# Tc00.1047053511511.159, Zinc-finger protein, putative, Trypanosoma cruzi

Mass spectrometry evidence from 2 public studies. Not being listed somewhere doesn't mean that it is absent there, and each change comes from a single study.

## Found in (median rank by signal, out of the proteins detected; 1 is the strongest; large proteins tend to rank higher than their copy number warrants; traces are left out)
- cultured cells (Trypanosoma cruzi with Rattus norvegicus); no. 1000 of 3100 (1 study)
- amastigotes; no. 2200 of 4700 (1 study)
- cultured cells; no. 1800 of 3200 (1 study)
- epimastigotes; no. 2900 of 7500 (1 study)

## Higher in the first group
- Trypanosoma cruzi Sylvio X10 amastigotes purified from infected H9-C2 cardiomyocyte cultures vs Trypanosoma cruzi Sylvio X10 epimastigotes from axenic culture | amastigotes vs epimastigotes | 2.6× (n=4)